== Glutamic acid gamma-methyl ester ==

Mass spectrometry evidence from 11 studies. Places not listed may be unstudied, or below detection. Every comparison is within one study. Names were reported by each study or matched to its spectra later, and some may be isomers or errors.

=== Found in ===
- edible part (Allium cepa) | 1 study
- edible part (Allium sativum) | 1 study
- edible part (Beta vulgaris) | 1 study
- edible part (Capsicum annuum) | 1 study
- edible part (Cicer arietinum) | 1 study
- edible part (Daucus carota) | 1 study
- cultured cells (Escherichia coli) | 1 study
- edible part (Fragaria x ananassa) | 1 study
- edible part (Glycine max) | 1 study
- scalp (Homo sapiens) | 1 study
- liver (Homo sapiens) | 1 study
- HEK293T cells (Homo sapiens) | 1 study
- edible part (Lactuca sativa) | 1 study
- brain (Mus musculus) | 1 study
- cecum (Mus musculus with Escherichia coli) | 1 study
- cecum (Mus musculus) | 1 study
- heart ventricle (Mus musculus) | 1 study
- skeletal muscle (Mus musculus) | 1 study
- subcutaneous adipose tissue (Mus musculus) | 1 study
- cecal contents (Mus musculus) | 1 study
- colon mucosa (Mus musculus) | 1 study
- edible part (Ocimum basilicum) | 1 study
- edible part (Phaseolus vulgaris) | 1 study
- plant tissue (Rhynchosia volubilis) | 1 study
- edible part (Solanum lycopersicum) | 1 study
- edible part (Solanum tuberosum) | 1 study
- edible part (Spinacia oleracea) | 1 study
- edible part (Zea mays) | 1 study
- river water (microbial community) | 1 study

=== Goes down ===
- colonic mucosa of adult male conventional C57BL/6J mice | restraint stress (sampled immediately) vs naive | 1.5x (n=7)
- human HEK293T cells | SDHB knockout vs wild type | 1.9x (n=6)
- human HEK293T cells | UQCRC1 knockout vs wild type | 1.6x (n=6)